== H1-4 H1.4 linker histone, cluster member in Sus scrofa ==

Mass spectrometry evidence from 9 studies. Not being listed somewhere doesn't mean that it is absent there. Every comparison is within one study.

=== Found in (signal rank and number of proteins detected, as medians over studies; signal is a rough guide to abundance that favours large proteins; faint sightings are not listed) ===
kidney — rank 120 of 3300 (1 study)
lung — rank 230 of 4600 (1 study)
glomerulus — rank 140 of 1400 (1 study)
breast — rank 260 of 2200 (1 study)
IPEC-J2 cells (Sus scrofa with Salmonella enterica) — rank 290 of 2100 (1 study)
IPEC-J2 cells — rank 370 of 2000 (1 study)
sperm — rank 710 of 1800 (1 study)
liver — rank 1400 of 5600 (1 study)
endometrium — rank 2300 of 5100 (1 study)

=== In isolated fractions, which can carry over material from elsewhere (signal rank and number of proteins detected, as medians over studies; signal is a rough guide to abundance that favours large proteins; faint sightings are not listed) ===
stomach, decellularized extracellular matrix — rank 57 of 660 (1 study)